Drosophila melanogaster sud1 (Prolyl 3-hydroxylase sudestada1) [Q9I7H9]

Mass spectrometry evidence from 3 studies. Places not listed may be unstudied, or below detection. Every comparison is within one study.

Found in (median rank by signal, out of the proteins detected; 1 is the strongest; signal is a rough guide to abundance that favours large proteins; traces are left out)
S2R+ cells  rank 1100 of 4200 (1 study)
preblastoderm embryo extract  rank 1100 of 2500 (1 study)
prepupa  rank 3500 of 6900 (1 study)